At5g01670 (At5g01670) in Arabidopsis thaliana

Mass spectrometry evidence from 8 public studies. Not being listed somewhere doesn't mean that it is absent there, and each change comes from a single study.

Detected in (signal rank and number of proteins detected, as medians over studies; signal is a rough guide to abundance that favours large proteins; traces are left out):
  seed — no. 32 of 1400 (3 studies, 31 to 49)
  dry seed — no. 130 of 2800 (1 study)

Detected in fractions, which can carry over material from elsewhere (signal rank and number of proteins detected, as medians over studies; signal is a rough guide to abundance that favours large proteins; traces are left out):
  seed, monosomes — no. 150 of 6300 (1 study)
  seed, polysomes — no. 250 of 5300 (1 study)
  hypocotyl, cytosol — no. 310 of 2900 (1 study)

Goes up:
  imbibed (48 h) vs after-ripened seeds, monosomal fraction [seeds of Arabidopsis thaliana accession Cvi-0]: 3.9x (n=3)
  Cvi-0 vs Col-0, imbibed seeds, monosomal fraction [seeds of Arabidopsis thaliana accession Cvi-0 vs seeds of Arabidopsis thaliana accession Col-0]: 11x (n=3)
  Cvi-0 vs Col-0, imbibed seeds, polysomal fraction [seeds of Arabidopsis thaliana accession Cvi-0 vs seeds of Arabidopsis thaliana accession Col-0]: 3.7x (n=3)
  nitrogen starvation vs control with nitrogen, in atg7 knockout [Arabidopsis thaliana plants]: 2.8x (n=4)
  carbon starvation vs control with carbon, in atg8 nine-gene mutant [Arabidopsis thaliana plants]: 5.3x (n=4)
  nitrogen starvation vs control with nitrogen, in atg8 nine-gene mutant [Arabidopsis thaliana plants]: 3.3x (n=4)

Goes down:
  YFP-AFP2 overexpression vs Col-0 wild type [dry seeds of Arabidopsis thaliana]: 2x (n=3)
  YFP-AFP2 overexpression vs dwa1 dwa2 double mutant, both in dwa1 dwa2 background [dry seeds of Arabidopsis thaliana]: 2.2x (n=3)
  26 h vs 6 h after imbibition [seeds of Arabidopsis thaliana Col-0]: 1.5x (n=3)
  48 h vs 26 h after imbibition [seeds of Arabidopsis thaliana Col-0]: 2.8x (n=3)
  72 h vs 48 h after imbibition [seeds of Arabidopsis thaliana Col-0]: 1.9x (n=3)
  24 h white light vs 0 h (etiolated) [whole seedlings of Arabidopsis thaliana Col-0 grown 3 days in the dark]: 2x (n=3)
  48 h white light vs 0 h (etiolated) [whole seedlings of Arabidopsis thaliana Col-0 grown 3 days in the dark]: 4.1x (n=3)
  72 h white light vs 0 h (etiolated) [whole seedlings of Arabidopsis thaliana Col-0 grown 3 days in the dark]: 6.5x (n=3)
  96 h white light vs 0 h (etiolated) [whole seedlings of Arabidopsis thaliana Col-0 grown 3 days in the dark]: 11x (n=3)
  nitrogen starvation vs control with nitrogen [Arabidopsis thaliana Col-0 plants]: quantified only in control (n=4)